Haloferax volcanii phosphohexomutase (phosphoglucomutase / phosphomannomutase (pmm2)

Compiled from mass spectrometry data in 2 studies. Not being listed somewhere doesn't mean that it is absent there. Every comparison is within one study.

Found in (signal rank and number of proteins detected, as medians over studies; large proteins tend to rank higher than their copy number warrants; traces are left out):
cultured cells	rank 120 of 2200 (1 study)

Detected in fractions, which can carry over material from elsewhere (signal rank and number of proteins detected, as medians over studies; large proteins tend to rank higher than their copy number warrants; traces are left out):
cultured cells, soluble fraction	rank 89 of 2200 (1 study)
cultured cells, membranes	rank 260 of 2200 (1 study)